cAMP-dependent protein kinase inhibitor alpha (PKIA), Sus scrofa

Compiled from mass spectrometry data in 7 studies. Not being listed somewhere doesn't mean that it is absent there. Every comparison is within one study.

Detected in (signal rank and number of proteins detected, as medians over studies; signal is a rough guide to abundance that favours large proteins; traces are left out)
- longissimus dorsi muscle  no. 1200 of 5100 (1 study)
- skeletal muscle  no. 930 of 2100 (3 studies, 850 to 1100)
- left atrium  no. 1800 of 5200 (1 study)
- right ventricle  no. 1800 of 5000 (1 study)
- left ventricle  no. 2000 of 5000 (1 study)
- heart left ventricle  no. 1700 of 3500 (1 study)
- right atrium  no. 2200 of 5200 (1 study)
- caudate nucleus  no. 2800 of 5100 (1 study)
- cerebral cortex  no. 2700 of 4600 (1 study)

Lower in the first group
- 6 months vs 0 months old, large-body Lijiang pigs, in longissimus dorsi muscle of large-body Lijiang pigs: 1.7x (n=3)